Title: ATP5A1Z, ATP synthase subunit alpha in Gallus gallus

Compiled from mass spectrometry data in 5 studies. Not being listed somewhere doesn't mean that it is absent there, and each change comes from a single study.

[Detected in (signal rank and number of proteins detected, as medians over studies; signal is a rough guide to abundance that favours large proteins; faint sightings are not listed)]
- bursa of Fabricius (Gallus gallus with Reticuloendotheliosis virus) [rank 240 of 5600 (1 study)]
- breast muscle [rank 120 of 1300 (1 study)]
- chondrogenic micromass culture [rank 270 of 5900 (1 study)]

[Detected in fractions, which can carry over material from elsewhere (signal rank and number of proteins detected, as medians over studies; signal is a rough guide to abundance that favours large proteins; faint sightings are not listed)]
- pectoralis major muscle, sarcoplasmic reticulum [rank 23 of 1700 (1 study)]

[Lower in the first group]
- day 15 vs day 1 of chondrogenic culture — chondrogenic micromass cultures from chicken embryonic limb bud chondroprogenitor cells — 2.6-fold (n=3)
- day 6 vs day 1 of chondrogenic culture — chondrogenic micromass cultures from chicken embryonic limb bud chondroprogenitor cells — 2.7-fold (n=3)

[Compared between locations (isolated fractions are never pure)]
- migrasomes (trypsin) vs cell body — Gallus gallus embryo cells — 2.4-fold higher (n=2)